# Ribosomal protein RPS18 (TGGT1_225080) in Toxoplasma gondii [A0A125YQT9]

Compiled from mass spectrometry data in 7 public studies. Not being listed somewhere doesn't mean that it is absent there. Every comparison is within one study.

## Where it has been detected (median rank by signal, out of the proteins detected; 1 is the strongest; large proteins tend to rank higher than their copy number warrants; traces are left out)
- tachyzoites [no. 87 of 4400 (3 studies, 86 to 590)]
- cultured cells [no. 100 of 2600 (1 study)]

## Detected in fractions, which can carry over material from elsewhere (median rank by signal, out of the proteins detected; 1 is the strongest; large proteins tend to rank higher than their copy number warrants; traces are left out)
- tachyzoites, cytoskeleton [no. 56 of 980 (1 study)]
- tachyzoites, exosomes [no. 48 of 320 (1 study)]
- tachyzoites, ectosomes [no. 59 of 230 (1 study)]

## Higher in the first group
- Toxoplasma gondii infection vs uninfected [cultured human cells]: quantified only in infected (n=6)
- Toxoplasma gondii infection vs uninfected [mitochondria enriched from cultured human cells]: quantified only in infected (n=3)